## TGF-β1 activation of human LX-2 hepatic stellate cells: cell lysate proteome (rows 1–158 of 316)

LX-2 cells, an immortalized human hepatic stellate cell line, were treated with transforming growth factor β1 (TGF-β1) and compared with untreated cells. TGF-β1 is the main profibrotic cytokine in the liver. It drives stellate cells towards a myofibroblast state that deposits extracellular matrix, which makes this a standard cell model of the fibrosis seen in steatohepatitis. Whole-cell lysates were analysed.

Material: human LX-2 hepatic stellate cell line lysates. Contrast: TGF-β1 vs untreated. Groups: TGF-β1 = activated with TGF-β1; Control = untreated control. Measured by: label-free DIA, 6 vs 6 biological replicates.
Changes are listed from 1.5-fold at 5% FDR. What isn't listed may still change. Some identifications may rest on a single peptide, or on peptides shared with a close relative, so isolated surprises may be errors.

Of 7097 proteins compared, 180 were higher and 136 lower in “TGF-β1” than in “Control”.

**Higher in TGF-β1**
TGFBI Transforming growth factor-beta-induced protein ig-h3 [Q15582]  13x, q=1e-08
SERPINE1 Plasminogen activator inhibitor 1 [P05121]  6.4x, q=1e-05
SERPINE2 Glia-derived nexin [P07093]  5.6x, q=6e-07
TNFRSF10D Tumor necrosis factor receptor superfamily member 10D [Q9UBN6]  5.3x, q=0.0003
TIMP1 Metalloproteinase inhibitor 1 [P01033]  4.9x, q=0.0004
COL6A3 Collagen alpha-3(VI) chain [P12111]  4.3x, q=6e-07
IL11 Interleukin-11 [P20809]  4.3x, q=0.0009
STK17B Serine/threonine-protein kinase 17B [O94768]  4.2x, q=5e-07
TCF4 Transcription factor 4 [P15884]  4x, q=0.03
TGFB2 Transforming growth factor beta-2 proprotein [P61812]  3.8x, q=3e-07
LRRC15 Leucine-rich repeat-containing protein 15 [Q8TF66]  3.5x, q=0.01
AEBP1 Adipocyte enhancer-binding protein 1 [Q8IUX7]  3.5x, q=2e-06
TNS1 Tensin-1 [Q9HBL0]  3.4x, q=2e-09
BMPR2 Bone morphogenetic protein receptor type-2 [Q13873]  3.3x, q=1e-06
THBS1 Thrombospondin-1 [P07996]  3.3x, q=1e-07
BNIP3 BCL2/adenovirus E1B 19 kDa protein-interacting protein 3 [Q12983]  3.1x, q=0.0006
SLC4A10 Sodium-driven chloride bicarbonate exchanger [Q6U841]  3.1x, q=2e-05
FN1 Fibronectin [P02751]  3x, q=1e-05
TBX3 T-box transcription factor TBX3 [O15119]  3x, q=2e-05
WEE1 Wee1-like protein kinase [P30291]  3x, q=0.006
MYO10 Unconventional myosin-X [Q9HD67]  2.9x, q=2e-08
GREM1 Gremlin-1 [O60565]  2.9x, q=3e-06
COL1A1 Collagen alpha-1(I) chain [P02452]  2.9x, q=8e-05
VCAN Versican core protein [P13611]  2.8x, q=2e-05
LMCD1 LIM and cysteine-rich domains protein 1 [Q9NZU5]  2.8x, q=3e-07
MICAL2 [F-actin]-monooxygenase MICAL2 [O94851]  2.8x, q=2e-08
SLC4A7 Sodium bicarbonate cotransporter 3 [Q9Y6M7]  2.8x, q=3e-06
MAGED4 Melanoma-associated antigen D4 [Q96JG8]  2.7x, q=0.003
ANGPTL2 Angiopoietin-related protein 2 [Q9UKU9]  2.6x, q=0.001
UCK2 Uridine-cytidine kinase 2 [Q9BZX2]  2.6x, q=4e-07
RALB Ras-related protein Ral-B [P11234]  2.6x, q=0.01
HSP90AB4P Putative heat shock protein HSP 90-beta 4 [Q58FF6]  2.5x, q=0.04
DLC1 Rho GTPase-activating protein 7 [Q96QB1]  2.5x, q=2e-07
ALDH1L2 Mitochondrial 10-formyltetrahydrofolate dehydrogenase [Q3SY69]  2.5x, q=3e-05
PMAIP1 Phorbol-12-myristate-13-acetate-induced protein 1 [Q13794]  2.5x, q=0.003
CCN2 CCN family member 2 [P29279]  2.5x, q=0.0007
SPOCK1 Testican-1 [Q08629]  2.5x, q=0.0002
MMP2 72 kDa type IV collagenase [P08253]  2.5x, q=0.002
HIC1 Hypermethylated in cancer 1 protein [Q14526]  2.4x, q=0.03
CCDC80 Coiled-coil domain-containing protein 80 [Q76M96]  2.4x, q=2e-05
ABHD4 (Lyso)-N-acylphosphatidylethanolamine lipase [Q8TB40]  2.4x, q=0.01
PCOLCE Procollagen C-endopeptidase enhancer 1 [Q15113]  2.4x, q=0.0003
SSBP3 Single-stranded DNA-binding protein 3 [Q9BWW4]  2.4x, q=0.04
SH3PXD2A SH3 and PX domain-containing protein 2A [Q5TCZ1]  2.4x, q=2e-05
TLE3 Transducin-like enhancer protein 3 [Q04726]  2.4x, q=0.0002
JAG1 Protein jagged-1 [P78504]  2.4x, q=1e-05
TAGLN Transgelin [Q01995]  2.3x, q=0.003
MAFF Transcription factor MafF [Q9ULX9]  2.3x, q=0.001
BPGM Bisphosphoglycerate mutase [P07738]  2.3x, q=7e-05
GALNT10 Polypeptide N-acetylgalactosaminyltransferase 10 [Q86SR1]  2.3x, q=1e-05
PHLDB1 Pleckstrin homology-like domain family B member 1 [Q86UU1]  2.3x, q=5e-07
LRP11 Low-density lipoprotein receptor-related protein 11 [Q86VZ4]  2.2x, q=0.02
NRP2 Neuropilin-2 [O60462]  2.2x, q=2e-06
MMP14 Matrix metalloproteinase-14 [P50281]  2.2x, q=3e-05
SPHK1 Sphingosine kinase 1 [Q9NYA1]  2.2x, q=0.0002
SEC14L2 SEC14-like protein 2 [O76054]  2.2x, q=0.0006
TNC Tenascin [P24821]  2.2x, q=0.001
CXCL12 Stromal cell-derived factor 1 [P48061]  2.2x, q=0.002
EFEMP1 EGF-containing fibulin-like extracellular matrix protein 1 [Q12805]  2.2x, q=0.0001
SEMA3B Semaphorin-3B [Q13214]  2.2x, q=0.02
DMD Dystrophin [P11532]  2.2x, q=0.0006
PXDN Peroxidasin homolog [Q92626]  2.1x, q=0.0006
LRRC17 Leucine-rich repeat-containing protein 17 [Q8N6Y2]  2.1x, q=0.0007
CEMIP2 Cell surface hyaluronidase CEMIP2 [Q9UHN6]  2.1x, q=4e-05
PTPRE Receptor-type tyrosine-protein phosphatase epsilon [P23469]  2.1x, q=0.002
STC1 Stanniocalcin-1 [P52823]  2.1x, q=0.01
SLC7A11 Cystine/glutamate transporter [Q9UPY5]  2.1x, q=0.01
SIRPA Tyrosine-protein phosphatase non-receptor type substrate 1 [P78324]  2.1x, q=1e-05
NDFIP1 NEDD4 family-interacting protein 1 [Q9BT67]  2.1x, q=0.009
GFPT2 Glutamine--fructose-6-phosphate aminotransferase [isomerizing] 2 [O94808]  2.1x, q=3e-07
LAMB1 Laminin subunit beta-1 [P07942]  2.1x, q=7e-05
SLC3A2 Amino acid transporter heavy chain SLC3A2 [P08195]  2.1x, q=2e-05
SLC2A3 Solute carrier family 2, facilitated glucose transporter member 3 [P11169]  2.1x, q=0.001
FGF2 Fibroblast growth factor 2 [P09038]  2.1x, q=3e-05

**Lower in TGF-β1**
S100A3 Protein S100-A3 [P33764]  4.6x, q=0.007
MATN3 Matrilin-3 [O15232]  4.3x, q=0.04
SFRP1 Secreted frizzled-related protein 1 [Q8N474]  3.3x, q=0.002
MERTK Tyrosine-protein kinase Mer [Q12866]  3.2x, q=0.003
CLDN11 Claudin-11 [O75508]  3.2x, q=4e-05
MEGF9 Multiple epidermal growth factor-like domains protein 9 [Q9H1U4]  3.1x, q=0.0006
DKK1 Dickkopf-related protein 1 [O94907]  3.1x, q=0.006
BEX1 Protein BEX1 [Q9HBH7]  3.1x, q=0.003
PPL Periplakin [O60437]  2.9x, q=2e-05
PRUNE2 Protein prune homolog 2 [Q8WUY3]  2.9x, q=8e-05
LAYN Layilin [Q6UX15]  2.9x, q=2e-06
CARD16 Caspase recruitment domain-containing protein 16 [Q5EG05]  2.8x, q=0.03
TGM2 Protein-glutamine gamma-glutamyltransferase 2 [P21980]  2.7x, q=2e-06
RAB27B Ras-related protein Rab-27B [O00194]  2.7x, q=0.04
IGFBP6 Insulin-like growth factor-binding protein 6 [P24592]  2.5x, q=0.02
CCDC28A Coiled-coil domain-containing protein 28A [Q8IWP9]  2.5x, q=0.04
CLIP4 CAP-Gly domain-containing linker protein 4 [Q8N3C7]  2.5x, q=0.02
AK5 Adenylate kinase isoenzyme 5 [Q9Y6K8]  2.5x, q=0.001
CKMT1A Creatine kinase U-type, mitochondrial [P12532]  2.4x, q=0.003
BCL2L11 Bcl-2-like protein 11 [O43521]  2.3x, q=0.02
ISYNA1 Inositol-3-phosphate synthase 1 [Q9NPH2]  2.2x, q=0.009
TCEAL2 Transcription elongation factor A protein-like 2 [Q9H3H9]  2.2x, q=0.02
NGFR Tumor necrosis factor receptor superfamily member 16 [P08138]  2.2x, q=0.002
GATC Glutamyl-tRNA(Gln) amidotransferase subunit C, mitochondrial [O43716]  2.2x, q=0.03
PPDPF Pancreatic progenitor cell differentiation and proliferation factor [Q9H3Y8]  2.2x, q=0.02
REEP1 Receptor expression-enhancing protein 1 [Q9H902]  2.1x, q=0.005
CAVIN2 Caveolae-associated protein 2 [O95810]  2.1x, q=0.01
CDKN3 Cyclin-dependent kinase inhibitor 3 [Q16667]  2x, q=0.009
ASB9 Ankyrin repeat and SOCS box protein 9 [Q96DX5]  2x, q=0.004
STAMBPL1 AMSH-like protease [Q96FJ0]  2x, q=0.003
IFITM2 Interferon-induced transmembrane protein 2 [Q01629]  2x, q=0.0003
ARHGAP18 Rho GTPase-activating protein 18 [Q8N392]  2x, q=4e-06
TIPIN TIMELESS-interacting protein [Q9BVW5]  2x, q=0.04
ADGRE5 Adhesion G protein-coupled receptor E5 [P48960]  2x, q=0.005
CDA Cytidine deaminase [P32320]  2x, q=0.004
ARG2 Arginase-2, mitochondrial [P78540]  1.9x, q=0.04
CRYBG1 Beta/gamma crystallin domain-containing protein 1 [Q9Y4K1]  1.9x, q=0.01
STEAP3 Metalloreductase STEAP3 [Q658P3]  1.9x, q=0.003
IFIH1 Interferon-induced helicase C domain-containing protein 1 [Q9BYX4]  1.9x, q=0.04
HYAL2 Hyaluronidase-2 [Q12891]  1.9x, q=0.04
TMOD1 Tropomodulin-1 [P28289]  1.8x, q=0.002
PEAR1 Platelet endothelial aggregation receptor 1 [Q5VY43]  1.8x, q=0.02
HMCES Abasic site processing protein HMCES [Q96FZ2]  1.8x, q=0.008
MME Neprilysin [P08473]  1.8x, q=0.0009
BOLA3 BolA-like protein 3 [Q53S33]  1.8x, q=0.04
GATAD1 GATA zinc finger domain-containing protein 1 [Q8WUU5]  1.8x, q=0.04
PRXL2C Peroxiredoxin-like 2C [Q7RTV5]  1.8x, q=0.006
ARHGAP29 Rho GTPase-activating protein 29 [Q52LW3]  1.8x, q=0.002
ASF1B Histone chaperone ASF1B [Q9NVP2]  1.8x, q=0.005
BTD Biotinidase [P43251]  1.8x, q=0.007
SECISBP2 Selenocysteine insertion sequence-binding protein 2 [Q96T21]  1.8x, q=0.04
PEG10 Retrotransposon-derived protein PEG10 [Q86TG7]  1.8x, q=0.03
CPZ Carboxypeptidase Z [Q66K79]  1.8x, q=0.04
S100A6 Protein S100-A6 [P06703]  1.8x, q=0.02
DNAJC6 Auxilin [O75061]  1.8x, q=0.01
PDE2A cGMP-dependent 3',5'-cyclic phosphodiesterase [O00408]  1.7x, q=0.006
AFAP1L2 Actin filament-associated protein 1-like 2 [Q8N4X5]  1.7x, q=0.005
CSF1 Macrophage colony-stimulating factor 1 [P09603]  1.7x, q=0.02
ITPKA Inositol-trisphosphate 3-kinase A [P23677]  1.7x, q=0.02
RCHY1 RING finger and CHY zinc finger domain-containing protein 1 [Q96PM5]  1.7x, q=0.03
LRRC20 Leucine-rich repeat-containing protein 20 [Q8TCA0]  1.7x, q=0.04
RIN1 Ras and Rab interactor 1 [Q13671]  1.7x, q=0.0009
WNK4 Serine/threonine-protein kinase WNK4 [Q96J92]  1.7x, q=0.0001
E2F1 Transcription factor E2F1 [Q01094]  1.7x, q=0.01
TRIM44 Tripartite motif-containing protein 44 [Q96DX7]  1.7x, q=0.02
EPHB4 Ephrin type-B receptor 4 [P54760]  1.7x, q=0.0004
SVIP Small VCP/p97-interacting protein [Q8NHG7]  1.7x, q=0.02
ANKMY2 Ankyrin repeat and MYND domain-containing protein 2 [Q8IV38]  1.7x, q=0.01
ECE1 Endothelin-converting enzyme 1 [P42892]  1.7x, q=0.0001
LAMA5 Laminin subunit alpha-5 [O15230]  1.7x, q=0.0002
ITGB4 Integrin beta-4 [P16144]  1.7x, q=0.0006
ARHGAP12 Rho GTPase-activating protein 12 [Q8IWW6]  1.7x, q=0.002
OXR1 Oxidation resistance protein 1 [Q8N573]  1.7x, q=0.03

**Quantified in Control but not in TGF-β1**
TMT1A Thiol S-methyltransferase TMT1A [Q9H8H3]  6/6 replicates
JMJD7 Bifunctional peptidase and (3S)-lysyl hydroxylase JMJD7 [P0C870]  5/6 replicates
FAT4 Protocadherin Fat 4 [Q6V0I7]  6/6 replicates
CCDC85B Coiled-coil domain-containing protein 85B [Q15834]  5/6 replicates
FCGRT IgG receptor FcRn large subunit p51 [P55899]  5/6 replicates
GALNT12 Polypeptide N-acetylgalactosaminyltransferase 12 [Q8IXK2]  5/6 replicates
NRG1 Pro-neuregulin-1, membrane-bound isoform [Q02297]  6/6 replicates
CGN Cingulin [Q9P2M7]  5/6 replicates
FBLN7 Fibulin-7 [Q53RD9]  5/6 replicates
PDE1C Dual specificity calcium/calmodulin-dependent 3',5'-cyclic nucleotide phosphodiesterase 1C [Q14123]  5/6 replicates
OPHN1 Oligophrenin-1 [O60890]  5/6 replicates

The rise of TGFBI, PAI-1 (SERPINE1), TIMP1, fibronectin, type I and VI collagens, versican and thrombospondin-1 is the textbook SMAD-driven fibrogenic program. Endogenous TGFB2 and IL11 also increase, consistent with autocrine amplification of activation. Several Wnt antagonists fall, including SFRP1 and DKK1.